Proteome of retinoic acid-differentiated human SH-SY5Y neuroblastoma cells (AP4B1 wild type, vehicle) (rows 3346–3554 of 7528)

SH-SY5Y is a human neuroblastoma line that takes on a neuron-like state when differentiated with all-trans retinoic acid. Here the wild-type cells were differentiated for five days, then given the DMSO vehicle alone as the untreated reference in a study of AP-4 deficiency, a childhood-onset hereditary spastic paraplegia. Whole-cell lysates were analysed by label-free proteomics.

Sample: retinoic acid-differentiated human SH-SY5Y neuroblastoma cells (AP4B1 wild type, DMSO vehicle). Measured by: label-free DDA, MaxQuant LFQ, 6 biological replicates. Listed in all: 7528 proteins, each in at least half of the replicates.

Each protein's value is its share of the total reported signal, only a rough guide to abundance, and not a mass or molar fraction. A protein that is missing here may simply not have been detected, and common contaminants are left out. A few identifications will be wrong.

Rank	Symbol	Protein id	Protein name	Abundance (ppm)	Seen in
3346	PEX14	O75381	Peroxisomal membrane protein PEX14	31	6/6
3347	DNPH1	O43598	5-hydroxymethyl-dUMP N-hydrolase	31	6/6
3348	PHAX	Q9H814	Phosphorylated adapter RNA export protein	31	6/6
3349	POLR1B	Q9H9Y6	DNA-directed RNA polymerase I subunit RPA2	31	6/6
3350	MRPL15	Q9P015	Large ribosomal subunit protein uL15m	31	6/6
3351	CDC23	Q9UJX2	Cell division cycle protein 23 homolog	31	6/6
3352	SIPA1L2	Q9P2F8	Signal-induced proliferation-associated 1-like protein 2	31	6/6
3353	MRPS18B	Q9Y676	Small ribosomal subunit protein mS40	31	6/6
3354	IQGAP3	Q86VI3	Ras GTPase-activating-like protein IQGAP3	31	6/6
3355	POLR1A	O95602	DNA-directed RNA polymerase I subunit RPA1	31	6/6
3356	ARMCX2	Q7L311	Armadillo repeat-containing X-linked protein 2	31	6/6
3357	LYAR	Q9NX58	Cell growth-regulating nucleolar protein	31	6/6
3358	TMED3	Q9Y3Q3	Transmembrane emp24 domain-containing protein 3	31	6/6
3359	XRCC4	Q13426	DNA repair protein XRCC4	31	6/6
3360	BNIP1	Q12981	Vesicle transport protein SEC20	31	6/6
3361	RABIF	P47224	Guanine nucleotide exchange factor MSS4	31	6/6
3362	DCK	P27707	Deoxycytidine kinase	31	6/6
3363	RFC1	P35251	Replication factor C subunit 1	31	6/6
3364	ACSS2	Q9NR19	Acetyl-coenzyme A synthetase, cytoplasmic	31	6/6
3365	KMT2C	Q8NEZ4	Histone-lysine N-methyltransferase 2C	31	6/6
3366	WDR44	Q5JSH3	WD repeat-containing protein 44	31	6/6
3367	ARMC6	Q6NXE6	Armadillo repeat-containing protein 6	31	6/6
3368	PTBP2	Q9UKA9	Polypyrimidine tract-binding protein 2	31	6/6
3369	RNF2	Q99496	E3 ubiquitin-protein ligase RING2	31	6/6
3370	MRRF	Q96E11	Ribosome-recycling factor, mitochondrial	31	6/6
3371	CUL4A	Q13619	Cullin-4A	31	6/6
3372	TTC27	Q6P3X3	Tetratricopeptide repeat protein 27	31	6/6
3373	CHML	P26374	Rab proteins geranylgeranyltransferase component A 2	31	6/6
3374	HAND2	P61296	Heart- and neural crest derivatives-expressed protein 2	31	6/6
3375	KNOP1	Q1ED39	Lysine-rich nucleolar protein 1	31	6/6
3376	CERT1	Q9Y5P4	Ceramide transfer protein	30	6/6
3377	MRPL57	Q9BQC6	Large ribosomal subunit protein mL63	30	6/6
3378	DYRK1A	Q13627	Dual specificity tyrosine-phosphorylation-regulated kinase 1A	30	6/6
3379	PLEKHA5	Q9HAU0	Pleckstrin homology domain-containing family A member 5	30	6/6
3380	ORC5	O43913	Origin recognition complex subunit 5	30	6/6
3381	SCYL1	Q96KG9	N-terminal kinase-like protein	30	6/6
3382	EMC2	Q15006	ER membrane protein complex subunit 2	30	6/6
3383	REXO2	Q9Y3B8	Oligoribonuclease, mitochondrial	30	6/6
3384	RABL2B/RABL2A	Q9UNT1	Rab-like protein 2B	30	6/6
3385	FAM169A	Q9Y6X4	Soluble lamin-associated protein of 75 kDa	30	6/6
3386	CPSF1	Q10570	Cleavage and polyadenylation specificity factor subunit 1	30	6/6
3387	ADO	Q96SZ5	2-aminoethanethiol dioxygenase	30	6/6
3388	DDX51	Q8N8A6	ATP-dependent RNA helicase DDX51	30	6/6
3389	SMG7	Q92540	Nonsense-mediated mRNA decay factor SMG7	30	6/6
3390	UTP18	Q9Y5J1	U3 small nucleolar RNA-associated protein 18 homolog	30	6/6
3391	GTF2A1	P52655	Transcription initiation factor IIA subunit 1	30	6/6
3392	DUSP12	Q9UNI6	Dual specificity protein phosphatase 12	30	6/6
3393	FOXK1	P85037	Forkhead box protein K1	30	6/6
3394	KGD4	P82909	Alpha-ketoglutarate dehydrogenase component 4	30	6/6
3395	FOXO3	O43524	Forkhead box protein O3	30	6/6
3396	CHCHD6	Q9BRQ6	MICOS complex subunit MIC25	30	6/6
3397	GSTT2B/GSTT2	P0CG30	Glutathione S-transferase theta-2B	30	6/6
3398	DNTTIP2	Q5QJE6	Deoxynucleotidyltransferase terminal-interacting protein 2	30	6/6
3399	QRICH1	Q2TAL8	Transcriptional regulator QRICH1	30	6/6
3400	GATAD2A	Q86YP4	Transcriptional repressor p66-alpha	30	6/6
3401	UBL7	Q96S82	Ubiquitin-like protein 7	30	6/6
3402	WDR33	Q9C0J8	pre-mRNA 3' end processing protein WDR33	30	6/6
3403	LMCD1	Q9NZU5	LIM and cysteine-rich domains protein 1	30	6/6
3404	H6PD	O95479	GDH/6PGL endoplasmic bifunctional protein	30	6/6
3405	FKBP15	Q5T1M5	FK506-binding protein 15	30	6/6
3406	SLC35A4	L0R6Q1	SLC35A4 upstream open reading frame protein	30	6/6
3407	CYGB	Q8WWM9	Cytoglobin	30	6/6
3408	FOXC1	Q12948	Forkhead box protein C1	30	6/6
3409	LANCL2	Q9NS86	LanC-like protein 2	30	6/6
3410	MDN1	Q9NU22	Midasin	30	6/6
3411	GOLM2	Q6P4E1	Protein GOLM2	30	6/6
3412	SQSTM1	Q13501	Sequestosome-1	30	6/6
3413	AVL9	Q8NBF6	Late secretory pathway protein AVL9 homolog	30	6/6
3414	RBBP6	Q7Z6E9	E3 ubiquitin-protein ligase RBBP6	30	6/6
3415	EHMT1	Q9H9B1	Histone-lysine N-methyltransferase EHMT1	30	6/6
3416	ECSIT	Q9BQ95	Evolutionarily conserved signaling intermediate in Toll pathway, mitochondrial	30	6/6
3417	LGALSL	Q3ZCW2	Galectin-related protein	30	6/6
3418	THNSL1	Q8IYQ7	Threonine synthase-like 1	30	6/6
3419	HTRA2	O43464	Serine protease HTRA2, mitochondrial	30	6/6
3420	ATXN2	Q99700	Ataxin-2	30	6/6
3421	PLCB1	Q9NQ66	1-phosphatidylinositol 4,5-bisphosphate phosphodiesterase beta-1	30	6/6
3422	SLAIN1	Q8ND83	SLAIN motif-containing protein 1	30	6/6
3423	UTP14A	Q9BVJ6	U3 small nucleolar RNA-associated protein 14 homolog A	30	6/6
3424	TCF25	Q9BQ70	Ribosome quality control complex subunit TCF25	30	6/6
3425	SIPA1	Q96FS4	Signal-induced proliferation-associated protein 1	30	6/6
3426	PDPK1/PDPK2P	O15530	3-phosphoinositide-dependent protein kinase 1	30	6/6
3427	GAPVD1	Q14C86	GTPase-activating protein and VPS9 domain-containing protein 1	30	6/6
3428	GMPPA	Q96IJ6	Mannose-1-phosphate guanylyltransferase regulatory subunit alpha	30	6/6
3429	SGTB	Q96EQ0	Small glutamine-rich tetratricopeptide repeat-containing protein beta	30	6/6
3430	PDCD4	Q53EL6	Programmed cell death protein 4	30	6/6
3431	POLR3C	Q9BUI4	DNA-directed RNA polymerase III subunit RPC3	30	6/6
3432	BPTF	Q12830	Nucleosome-remodeling factor subunit BPTF	30	6/6
3433	DPP7	Q9UHL4	Dipeptidyl peptidase 2	30	6/6
3434	SAMHD1	Q9Y3Z3	Deoxynucleoside triphosphate triphosphohydrolase SAMHD1	30	6/6
3435	ZNF706	Q9Y5V0	Zinc finger protein 706	30	6/6
3436	BORCS5	Q969J3	BLOC-1-related complex subunit 5	30	6/6
3437	CNOT11	Q9UKZ1	CCR4-NOT transcription complex subunit 11	30	6/6
3438	MFF	Q9GZY8	Mitochondrial fission factor	30	6/6
3439	DLG1	Q12959	Disks large homolog 1	30	6/6
3440	MRPL14	Q6P1L8	Large ribosomal subunit protein uL14m	30	6/6
3441	NDC80	O14777	Kinetochore protein NDC80 homolog	30	6/6
3442	UBE2C	O00762	Ubiquitin-conjugating enzyme E2 C	30	6/6
3443	ARHGEF17	Q96PE2	Rho guanine nucleotide exchange factor 17	30	6/6
3444	CLEC16A	Q2KHT3	Protein CLEC16A	30	6/6
3445	SS18L1	O75177	Calcium-responsive transactivator	30	6/6
3446	SIPA1L3	O60292	Signal-induced proliferation-associated 1-like protein 3	30	6/6
3447	NOL6	Q9H6R4	Nucleolar protein 6	30	6/6
3448	PRR12	Q9ULL5	Proline-rich protein 12	30	6/6
3449	MRPS10	P82664	Small ribosomal subunit protein uS10m	30	6/6
3450	MTA3	Q9BTC8	Metastasis-associated protein MTA3	29	6/6
3451	PIK3C3	Q8NEB9	Phosphatidylinositol 3-kinase catalytic subunit type 3	29	6/6
3452	NOL4L	Q96MY1	Nucleolar protein 4-like	29	6/6
3453	EXOSC1	Q9Y3B2	Exosome complex component CSL4	29	6/6
3454	FLNC	Q14315	Filamin-C	29	6/6
3455	SNAP29	O95721	Synaptosomal-associated protein 29	29	6/6
3456	GON7	Q9BXV9	EKC/KEOPS complex subunit GON7	29	6/6
3457	MORF4L1	Q9UBU8	Mortality factor 4-like protein 1	29	6/6
3458	ELOVL5	Q9NYP7	Very long chain fatty acid elongase 5	29	6/6
3459	GALNS	P34059	N-acetylgalactosamine-6-sulfatase	29	6/6
3460	GTF2E2	P29084	Transcription initiation factor IIE subunit beta	29	6/6
3461	SMPD4	Q9NXE4	Sphingomyelin phosphodiesterase 4	29	6/6
3462	TRAPPC11	Q7Z392	Trafficking protein particle complex subunit 11	29	6/6
3463	POLA1	P09884	DNA polymerase alpha catalytic subunit	29	6/6
3464	TMEM245	Q9H330	Transmembrane protein 245	29	6/6
3465	UCHL3	P15374	Ubiquitin carboxyl-terminal hydrolase isozyme L3	29	6/6
3466	VCPIP1	Q96JH7	Deubiquitinating protein VCPIP1	29	6/6
3467	INTS8	Q75QN2	Integrator complex subunit 8	29	6/6
3468	NFXL1	Q6ZNB6	NF-X1-type zinc finger protein NFXL1	29	6/6
3469	UBE2G1	P62253	Ubiquitin-conjugating enzyme E2 G1	29	6/6
3470	MFN2	O95140	Mitofusin-2	29	6/6
3471	ARFGEF1	Q9Y6D6	Brefeldin A-inhibited guanine nucleotide-exchange protein 1	29	6/6
3472	SERPINB1	P30740	Leukocyte elastase inhibitor	29	6/6
3473	PBX2	P40425	Pre-B-cell leukemia transcription factor 2	29	6/6
3474	ZC3HC1	Q86WB0	Zinc finger C3HC-type protein 1	29	6/6
3475	CHD8	Q9HCK8	Chromodomain-helicase-DNA-binding protein 8	29	6/6
3476	TELO2	Q9Y4R8	Telomere length regulation protein TEL2 homolog	29	6/6
3477	POP1	Q99575	Ribonucleases P/MRP protein subunit POP1	29	6/6
3478	SNX9	Q9Y5X1	Sorting nexin-9	29	6/6
3479	ATP9A	O75110	Probable phospholipid-transporting ATPase IIA	29	6/6
3480	SFSWAP	Q12872	Splicing factor, suppressor of white-apricot homolog	29	6/6
3481	NRAS	P01111	GTPase NRas	29	6/6
3482	NUDT11	Q96G61	Diphosphoinositol polyphosphate phosphohydrolase 3-beta	29	6/6
3483	NUDT9	Q9BW91	ADP-ribose pyrophosphatase, mitochondrial	29	6/6
3484	METTL14	Q9HCE5	N(6)-adenosine-methyltransferase non-catalytic subunit METTL14	29	6/6
3485	MAD2L2	Q9UI95	Mitotic spindle assembly checkpoint protein MAD2B	29	6/6
3486	TMA16	Q96EY4	Translation machinery-associated protein 16	29	6/6
3487	ZNF462	Q96JM2	Zinc finger protein 462	29	6/6
3488	UBE2F	Q969M7	NEDD8-conjugating enzyme UBE2F	29	6/6
3489	MT-ND5	P03915	NADH-ubiquinone oxidoreductase chain 5	29	6/6
3490	CHUK	O15111	Inhibitor of nuclear factor kappa-B kinase subunit alpha	29	6/6
3491	PBX1	P40424	Pre-B-cell leukemia transcription factor 1	29	6/6
3492	DMAP1	Q9NPF5	DNA methyltransferase 1-associated protein 1	29	6/6
3493	MLST8	Q9BVC4	Target of rapamycin complex subunit LST8	29	6/6
3494	OTUD6B	Q8N6M0	Deubiquitinase OTUD6B	29	6/6
3495	COG4	Q9H9E3	Conserved oligomeric Golgi complex subunit 4	29	6/6
3496	RUNDC3A	Q59EK9	RUN domain-containing protein 3A	29	6/6
3497	AKAP1	Q92667	A-kinase anchor protein 1, mitochondrial	29	6/6
3498	ARID1B	Q8NFD5	AT-rich interactive domain-containing protein 1B	29	6/6
3499	RBMXL1	Q96E39	RNA binding motif protein, X-linked-like-1	29	6/6
3500	SORL1	Q92673	Sortilin-related receptor	29	6/6
3501	NBEA	Q8NFP9	Neurobeachin	29	6/6
3502	COPS7A	Q9UBW8	COP9 signalosome complex subunit 7a	29	6/6
3503	DHX29	Q7Z478	ATP-dependent RNA helicase DHX29	29	6/6
3504	COA4	Q9NYJ1	Cytochrome c oxidase assembly factor 4 homolog, mitochondrial	29	6/6
3505	IGF1R	P08069	Insulin-like growth factor 1 receptor	29	6/6
3506	TMEM205	Q6UW68	Transmembrane protein 205	29	6/6
3507	MRPL54	Q6P161	Large ribosomal subunit protein mL54	29	6/6
3508	XXYLT1	Q8NBI6	Xyloside xylosyltransferase 1	29	6/6
3509	ERC2	O15083	ERC protein 2	29	5/6
3510	ARMCX1	Q9P291	Armadillo repeat-containing X-linked protein 1	29	6/6
3511	TIMM21	Q9BVV7	Mitochondrial import inner membrane translocase subunit Tim21	29	6/6
3512	CWF19L1	Q69YN2	CWF19-like protein 1	29	6/6
3513	ZNF280C	Q8ND82	Zinc finger protein 280C	29	6/6
3514	TCF3	P15923	Transcription factor E2-alpha	29	6/6
3515	COG5	Q9UP83	Conserved oligomeric Golgi complex subunit 5	29	6/6
3516	TMUB1	Q9BVT8	Transmembrane and ubiquitin-like domain-containing protein 1	29	6/6
3517	ZNF627	Q7L945	Zinc finger protein 627	29	5/6
3518	DOCK1	Q14185	Dedicator of cytokinesis protein 1	29	6/6
3519	SLC25A15	Q9Y619	Mitochondrial ornithine transporter 1	29	6/6
3520	KIF5A	Q12840	Kinesin heavy chain isoform 5A	29	6/6
3521	UBXN6	Q9BZV1	UBX domain-containing protein 6	29	6/6
3522	ARAP1	Q96P48	Arf-GAP with Rho-GAP domain, ANK repeat and PH domain-containing protein 1	29	6/6
3523	MT-ATP8	P03928	ATP synthase F(0) complex subunit 8	28	6/6
3524	TFB2M	Q9H5Q4	Dimethyladenosine transferase 2, mitochondrial	28	6/6
3525	LIX1L	Q8IVB5	LIX1-like protein	28	6/6
3526	CASK	O14936	Peripheral plasma membrane protein CASK	28	6/6
3527	IMP3	Q9NV31	U3 small nucleolar ribonucleoprotein protein IMP3	28	6/6
3528	C2CD5	Q86YS7	C2 domain-containing protein 5	28	6/6
3529	CASTOR2	A6NHX0	Cytosolic arginine sensor for mTORC1 subunit 2	28	6/6
3530	AAGAB	Q6PD74	Alpha- and gamma-adaptin-binding protein p34	28	6/6
3531	RANBP6	O60518	Ran-binding protein 6	28	6/6
3532	ARL2BP	Q9Y2Y0	ADP-ribosylation factor-like protein 2-binding protein	28	6/6
3533	UQCC1	Q9NVA1	Ubiquinol-cytochrome c reductase complex assembly factor 1	28	6/6
3534	MAPKAPK2	P49137	MAP kinase-activated protein kinase 2	28	6/6
3535	IGBP1	P78318	Immunoglobulin-binding protein 1	28	6/6
3536	IGFBP4	P22692	Insulin-like growth factor-binding protein 4	28	6/6
3537	SAMD4B	Q5PRF9	Protein Smaug homolog 2	28	6/6
3538	MRPL20	Q9BYC9	Large ribosomal subunit protein bL20m	28	6/6
3539	BRIP1	Q9BX63	Fanconi anemia group J protein	28	6/6
3540	PRIM1	P49642	DNA primase small subunit	28	6/6
3541	TAOK1	Q7L7X3	Serine/threonine-protein kinase TAO1	28	6/6
3542	SESTD1	Q86VW0	SEC14 domain and spectrin repeat-containing protein 1	28	6/6
3543	SYNRG	Q9UMZ2	Synergin gamma	28	6/6
3544	TUBGCP2	Q9BSJ2	Gamma-tubulin complex component 2	28	6/6
3545	ITSN1	Q15811	Intersectin-1	28	6/6
3546	BAD	Q92934	Bcl2-associated agonist of cell death	28	6/6
3547	ERI3	O43414	ERI1 exoribonuclease 3	28	6/6
3548	GIT2	Q14161	ARF GTPase-activating protein GIT2	28	6/6
3549	PPIL4	Q8WUA2	Peptidyl-prolyl cis-trans isomerase-like 4	28	6/6
3550	PTTG1IP	P53801	Pituitary tumor-transforming gene 1 protein-interacting protein	28	6/6
3551	CCS	O14618	Copper chaperone for superoxide dismutase	28	6/6
3552	AGAP3	Q96P47	Arf-GAP with GTPase, ANK repeat and PH domain-containing protein 3	28	6/6
3553	COMMD3	Q9UBI1	COMM domain-containing protein 3	28	6/6
3554	S100A6	P06703	Protein S100-A6	28	6/6